**Homo sapiens Mitogen-activated protein kinase kinase kinase kinase 2 (MAP4K2) [Q12851]**

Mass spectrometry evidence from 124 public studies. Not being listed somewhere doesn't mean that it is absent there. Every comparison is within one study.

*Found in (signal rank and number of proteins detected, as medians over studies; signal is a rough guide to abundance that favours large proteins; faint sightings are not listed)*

blood platelets | no. 1300 of 3700 (2 studies, 1200 to 1400)
B cells | no. 2000 of 4900 (2 studies, 1100 to 2900)
platelets | no. 1800 of 3500 (4 studies, 1400 to 1900)
lentoid bodies | no. 2900 of 8700 (1 study)
HL-60 cells | no. 2500 of 5900 (1 study)
CD4+CCR6+ T cells | no. 2400 of 5000 (1 study)
prefrontal cortex | no. 3100 of 8500 (1 study)
memory T cells | no. 2500 of 5500 (1 study)
naive T cells | no. 2600 of 5400 (1 study)
RC-K8 cells | no. 3200 of 7800 (1 study)
regulatory T cells | no. 2000 of 3100 (1 study)
conventional CD4+ T cells | no. 2000 of 3000 (1 study)
low-grade serous ovarian cancer cells | no. 2200 of 3400 (1 study)
peripheral blood mononuclear cells | no. 3100 of 6100 (4 studies, 2600 to 3800)
blood neutrophils | no. 2800 of 5000 (1 study)
bronchoalveolar lavage fluid | no. 2700 of 4600 (1 study)
dermal microvascular endothelial cells | no. 3300 of 6700 (2 studies, 1900 to 4700)
Ramos cells | no. 3400 of 6700 (2 studies, 3100 to 3600)
germinal vesicle oocytes | no. 3200 of 6000 (1 study)
kidney endothelial cells | no. 3800 of 8500 (1 study)
dental pulp stem cells | no. 2700 of 4400 (1 study)
TEX cells | no. 3400 of 6800 (1 study)
K029A cells | no. 3400 of 6600 (1 study)
OCI-Ly1 cells | no. 3800 of 7900 (1 study)
NCI-H929 cells | no. 3900 of 8500 (1 study)
OCI-AML2 cells | no. 2800 of 4400 (1 study)
LM2 cells | no. 3600 of 7100 (1 study)
lung endothelial cells | no. 4000 of 8500 (1 study)
COR-L24 cells | no. 4000 of 8500 (1 study)
SK-MEL-147 cells | no. 3900 of 8000 (1 study)
HUVEC | no. 4100 of 8500 (3 studies, 3800 to 4700)
Kasumi-1 cells | no. 2900 of 4300 (2 studies)
HCT116 cells | no. 3700 of 6700 (5 studies, 2900 to 5000)
hESC-derived organoids | no. 3800 of 7200 (1 study)
brain endothelial cells | no. 4200 of 8500 (1 study)
PC-3 cells | no. 4200 of 8300 (2 studies, 3500 to 4800)
D283 Med cells | no. 4500 of 9600 (1 study)
MDA-MB-468 cells | no. 4800 of 11000 (1 study)
JJN-3 cells | no. 4300 of 8400 (1 study)
U2OS cells | no. 4200 of 8000 (4 studies, 2700 to 5400)
Jurkat cells | no. 4100 of 7500 (5 studies, 2600 to 5200)
THP-1 cells | no. 3700 of 5900 (1 study)
BT-474 cells | no. 4300 of 8000 (2 studies, 4200 to 4300)
mesenchymal stem cells | no. 3800 of 6300 (1 study)
endothelial colony forming cells | no. 4400 of 8300 (1 study)
TT cells | no. 4300 of 8100 (1 study)
cardiac endothelial cells | no. 4400 of 8400 (1 study)
LNCaP cells | no. 4600 of 8800 (1 study)
JeKo-1 cells | no. 3700 of 5500 (1 study)
temporal cortex | no. 3600 of 5300 (1 study)
blood outgrowth endothelial cells | no. 4500 of 8300 (1 study)
HMC3 cells | no. 4500 of 8200 (1 study)
MM.1S cells | no. 4100 of 6900 (2 studies, 3300 to 5000)
CD34+ hematopoietic stem/progenitor cells | no. 4200 of 7000 (1 study)
A673 cells | no. 4000 of 6300 (1 study)
CD8+ CAR-T cells | no. 4000 of 6400 (1 study)
substantia nigra | no. 3700 of 5200 (1 study)
vertebra bone marrow | no. 3700 of 5400 (1 study)
liver endothelial cells | no. 4700 of 8400 (1 study)
SEM cells | no. 4700 of 8100 (1 study)
mobilized peripheral blood CD34+ cells | no. 4700 of 8300 (1 study)
white matter | no. 4400 of 6900 (1 study)
A431 cells | no. 4700 of 7900 (1 study)
giant cell tumor of bone cells | no. 4400 of 7000 (1 study)
VCaP cells | no. 4400 of 7100 (1 study)
placenta barrier model | no. 4500 of 7000 (1 study)
PANC-1 cells | no. 5000 of 8400 (1 study)
NCI-H1975 cells | no. 4800 of 7900 (1 study)
RKO cells | no. 4700 of 7300 (1 study)
microglia | no. 4700 of 7200 (1 study)
leukemic stem/progenitor cells | no. 5000 of 7800 (1 study)
MEG-01 cells | no. 4800 of 7300 (2 studies, 4700 to 4900)
THP-1 macrophages | no. 4700 of 7100 (1 study)
NALM-6 cells | no. 5100 of 8100 (1 study)
aortic endothelial cells | no. 5300 of 8600 (1 study)
MDA-MB-231 cells | no. 5100 of 7900 (2 studies, 4100 to 6100)
NCI-H2030 cells | no. 5100 of 7900 (1 study)
iPSC-derived macrophages | no. 5500 of 9100 (1 study)
LPS141 cells | no. 5300 of 8200 (1 study)
THP-1 macrophages (Homo sapiens with Vaccinia virus) | no. 5000 of 7200 (1 study)
1321N1 cells | no. 6300 of 11000 (1 study)
HFFF-TERT fibroblasts (Homo sapiens with Human betaherpesvirus 5) | no. 5400 of 7800 (1 study)
HT-29 cells | no. 5800 of 9100 (3 studies, 5000 to 6200)
K562 cells | no. 5400 of 7800 (2 studies, 5200 to 5700)
SH-SY5Y cells | no. 6000 of 9500 (2 studies, 5800 to 6300)
Huh7 cells | no. 6600 of 11000 (1 study)
prostate cancer cells | no. 6500 of 9600 (1 study)
LS180 cells | no. 6900 of 11000 (1 study)
lymphoma cell lines | no. 6400 of 9100 (1 study)
Merkel cell carcinoma xenograft tumor (Homo sapiens with Mus musculus) | no. 7000 of 11000 (1 study)
SK-MEL-28 cells | no. 7100 of 11000 (1 study)
iPSC-derived cardiomyocytes | no. 7600 of 11000 (1 study)

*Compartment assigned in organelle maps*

60S ribosome | U2OS cells
cytosol | SGBS preadipocytes

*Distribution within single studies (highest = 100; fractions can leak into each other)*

T47D cells 100, HCC38 cells 96, HCC1143 cells 71, BT-20 cells 70, down to MCF7 cells 41
HCC2157 cells 100, MDA-MB-453 cells 79, MDA-MB-468 cells 77, SUM185PE cells 75, down to BT-549 cells 46
COG-LL-356h cells 100, COG-LL-355h cells 88, CCRF-SB cells 86, 380 cells 67, down to NALM-16 cells 24
COR-L24 cells 100, TT cells 68, SU.86.86 cells 12
Jurkat cells 100, SK-MEL-147 cells 48, A431 cells 33, NCI-H1975 cells 30, down to BLM cells 11
NOMO-1 cells 100, MOLM-16 cells 34, K562 cells 17

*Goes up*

human 22Rv1 prostate cancer cells vs human RWPE-1 benign prostate epithelial cells | 22Rv1 prostate cancer cells vs benign RWPE-1 cells, both in MEM | quantified only in 22Rv1 (n=3)
human A549 lung adenocarcinoma cells | dexamethasone (1 µM, 48 h) vs untreated | 1.5x (n=4)
human A673 Ewing sarcoma cells with doxycycline-inducible EWSR1-FLI1 shRNA | doxycycline-induced EWSR1-FLI1 knockdown vs untreated | 3.2x (n=3)
human CHLA-10 Ewing sarcoma cells with doxycycline-inducible EWSR1-FLI1 shRNA | doxycycline-induced EWSR1-FLI1 knockdown vs untreated | 1.7x (n=3)
embryoid bodies differentiated from human HS980 embryonic stem cells vs human HS980 embryonic stem cells | embryoid body differentiation vs undifferentiated stem cells | 1.3x (n=3)
human EW-3 Ewing sarcoma cells with doxycycline-inducible EWSR1-ERG shRNA | doxycycline-induced EWSR1-ERG knockdown vs untreated | 2x (n=3)
human HCC827 lung adenocarcinoma cells | gefitinib-resistant HCC827/GR vs parental HCC827 | 4.5x (n=3)
human HFFF-TERT fibroblasts | MG132 (from 2 h after infection) vs no MG132, in vaccinia virus infection at 12 h | 2.2x (n=3)
human K562 chronic myeloid leukemia cells and their imatinib-resistant derivative ImR | imatinib vs untreated in K562 | 1.4x (n=4)
human LNCaP prostate cancer cells vs human RWPE-1 benign prostate epithelial cells | LNCaP prostate cancer cells vs benign RWPE-1 cells, both in MEM | quantified only in LNCaP (n=3)
human MCF10A cells | TGF-β1 (10 days) vs untreated | 1.7x (n=2)
human MHH-ES-1 Ewing sarcoma cells with doxycycline-inducible EWSR1-FLI1 shRNA | doxycycline-induced EWSR1-FLI1 knockdown vs untreated | 5.9x (n=3)
human pancreatic ductal adenocarcinoma cells | JWJ-01-306 (5 days) vs DMSO | 1.6x (n=3)
human PaTu-8988T pancreatic cancer cells | 5 uM brequinar (24 h) vs DMSO | 1.3x (n=3)
human PC3 prostate cancer cells vs human RWPE-1 benign prostate epithelial cells | PC3 prostate cancer cells vs benign RWPE-1 cells, both in MEM | quantified only in PC3 (n=3)
human POE Ewing sarcoma cells with doxycycline-inducible EWSR1-FLI1 shRNA | doxycycline-induced EWSR1-FLI1 knockdown vs untreated | 4.2x (n=3)
human RC-K8 lymphoma cell clones | ZNF217 knockout vs wild type | 1.4x (n=4)

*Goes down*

primary B cells isolated from human peripheral blood and cultured | EBV infection (2 days) vs uninfected | 1.7x (n=3)
primary B cells isolated from human peripheral blood and cultured | EBV infection (4 days) vs uninfected | 1.5x (n=3)
primary B cells isolated from human peripheral blood and cultured | EBV infection (7 days) vs uninfected | 1.4x (n=3)
primary B cells isolated from human peripheral blood and cultured | EBV infection (14 days) vs uninfected | 1.4x (n=3)
surgically resected breast tissue from patients with triple-negative breast cancer | triple-negative breast tumor vs matched adjacent non-tumor tissue | 3.5x (n=9)
human HCT-116 colon cancer cells | CB039 (24 h) vs DMSO | 1.6x (n=4)
human Hep3B hepatoma cells with endogenous PNPLA3 (HiBiT-tagged) | PNPLA3-I148M vs wild-type PNPLA3, both treated with oleic acid for 16 h | 1.3x (n=8)
human HFFF-TERT fibroblasts | vaccinia virus 8 h vs 18 h mock | 2x (n=3)
human HFFF-TERT fibroblasts | vaccinia virus 12 h vs 18 h mock | 2.7x (n=3)
human HFFF-TERT fibroblasts | vaccinia virus 18 h vs 18 h mock | 3x (n=3)
human HFFF-TERT fibroblasts | vaccinia virus vs mock, both with AraC for 6 h | 1.4x (n=3)
proliferative early-passage human IMR90 lung fibroblasts | DMAG-17 (3 days) vs untreated | 3.8x (n=3)
H9 human embryonic stem cells differentiating into induced neurons by NGN2 induction | day 4 vs day 0 of neuronal differentiation | 1.6x (n=2)
H9 human embryonic stem cells differentiating into induced neurons by NGN2 induction | day 6 vs day 0 of neuronal differentiation | 2.2x (n=2)
H9 human embryonic stem cells differentiating into induced neurons by NGN2 induction | day 8 vs day 0 of neuronal differentiation | 2.5x (n=2)
H9 human embryonic stem cells differentiating into induced neurons by NGN2 induction | day 10 vs day 0 of neuronal differentiation | 2.7x (n=2)
H9 human embryonic stem cells differentiating into induced neurons by NGN2 induction | day 12 vs day 0 of neuronal differentiation | 3.4x (n=2)
human KOLF2.1J iPSCs differentiated into neurons in culture | day 7 of neuronal differentiation vs undifferentiated iPSCs | 1.6x (n=5)
human KOLF2.1J iPSCs differentiated into neurons in culture | day 10 of neuronal differentiation vs undifferentiated iPSCs | 1.7x (n=5)
human KOLF2.1J iPSCs differentiated into neurons in culture | day 14 of neuronal differentiation vs undifferentiated iPSCs | 2.2x (n=5)
human KOLF2.1J iPSCs differentiated into neurons in culture | day 28 of neuronal differentiation vs undifferentiated iPSCs | 1.5x (n=5)
human Ff-I01 iPSCs differentiated into hepatocyte-like cells in 2D culture | day 11 of differentiation vs day 0 iPSCs | 1.8x (n=3)
human Ff-I01 iPSCs differentiated into hepatocyte-like cells in 2D culture | day 17 of differentiation vs day 0 iPSCs | 3.5x (n=2)
human K029A melanoma cells | chronic BRAF-inhibitor resistant vs parental, both DMSO-treated | 2x (n=3)
human MIA PaCa-2 pancreatic cancer cells | JPH203 vs untreated | 1.4x (n=3)
human OCI-Ly18 diffuse large B cell lymphoma cells | EZH2 inhibitor vs DMSO | 2.4x (n=4)
human PANC-1 pancreatic carcinoma cells | vvDD-IL15 vaccinia virus infection vs mock | 1.5x (n=4)
human PANC-1 pancreatic carcinoma cells | vvDD-IL2 vaccinia virus infection vs mock | 1.5x (n=4)
human PANC-1 pancreatic cancer cells | RMC-7977 (168 h) vs DMSO | 1.7x (n=3)
in vitro differentiated human SGBS adipocytes | 10 µM TBBPA vs DMSO (8 days) | 2x (n=4)
in vitro differentiated human SGBS adipocytes | 10 µM TCBPA vs DMSO (8 days) | 1.6x (n=4)
human UM-Chor1 chordoma cells expressing Cas9 | TBXT-inhibiting DARPin D4 vs control DARPin E3_5, both with non-targeting sgRNA | 1.8x (n=3)
human UM-Chor1 chordoma cells expressing Cas9 | TBXT-inhibiting DARPin D4 vs control DARPin E3_5, both with IGFBP3 knockout | 1.6x (n=3)

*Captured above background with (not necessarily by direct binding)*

PhastID proximity-labeling streptavidin pull-downs from human A549 cells | wild-type KRAS PhastID pull-down vs no-bait control | 26x (n=3)
PhastID proximity-labeling streptavidin pull-downs from human A549 cells | KRAS G12C PhastID pull-down vs no-bait control | 56x (n=3)
PhastID proximity-labeling streptavidin pull-downs from human A549 cells | KRAS G12D PhastID pull-down vs no-bait control | 35x (n=3)
PhastID proximity-labeling streptavidin pull-downs from human A549 cells | KRAS G12V PhastID pull-down vs no-bait control | 44x (n=3)

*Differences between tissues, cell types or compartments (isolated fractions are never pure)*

Homo sapiens CD4+ T cells | nucleus vs cytosol, resting cells | 3.6x lower (n=3)
Homo sapiens CD4+ T cells | membrane/organelle fraction vs cytosol, resting cells | 2.2x lower (n=3)

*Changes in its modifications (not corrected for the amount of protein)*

S170 phosphorylation (Q12851): washed blood platelets from healthy adult volunteers | CRP-XL (10 µg/ml, 5 min) vs resting | 1.7x higher (n=5)
S328 phosphorylation (Q12851): washed blood platelets from healthy adult volunteers | CRP-XL (10 µg/ml, 5 min) vs resting | 1.9x higher (n=5)
S328 phosphorylation (Q12851): human cardiac myocytes (HCM) in culture | 10% serum (10 min) vs untreated | 2.7x higher (n=4)
S328 phosphorylation (Q12851): human PANC-1 pancreatic carcinoma cells | vvDD-IL2 vaccinia virus infection vs mock | 2.2x lower (n=4)
S328 phosphorylation (Q12851): human RPE-1 retinal pigment epithelial cells | DYRK1A(WT)-SFB overexpression vs parental | 1.4x lower (n=4)
S328 phosphorylation (Q12851): differentiated human SGBS adipocytes at day 12 | 2 µM rosiglitazone vs solvent control | 1.9x higher (n=4)
S367 phosphorylation (Q12851): washed blood platelets from healthy adult volunteers | CRP-XL (10 µg/ml, 5 min) vs resting | 1.5x higher (n=5)
S380 phosphorylation (Q12851): washed blood platelets from healthy adult volunteers | CRP-XL (10 µg/ml, 5 min) vs resting | 1.5x higher (n=5)
S385 phosphorylation (Q12851): washed blood platelets from healthy adult volunteers | CRP-XL (10 µg/ml, 5 min) vs resting | 1.5x higher (n=5)
S385 phosphorylation (Q12851): human RPE-1 retinal pigment epithelial cells | kinase-dead DYRK1A(K188R)-SFB vs wild-type DYRK1A-SFB overexpression | 1.4x higher (n=4)
S385 phosphorylation (Q12851): human SU-DHL-4 cells | additional 10% serum (10 min) vs untreated | 15x higher (n=4)
S387 phosphorylation (Q12851): human BT-474 cells | 10% serum (10 min) vs untreated | 20x higher (n=4)
S394 phosphorylation (Q12851): washed blood platelets from healthy adult volunteers | CRP-XL (10 µg/ml, 5 min) vs resting | 1.5x lower (n=5)
S8 phosphorylation (Q12851): human BT-474 cells | 10% serum (10 min) vs untreated | 5.2x lower (n=4)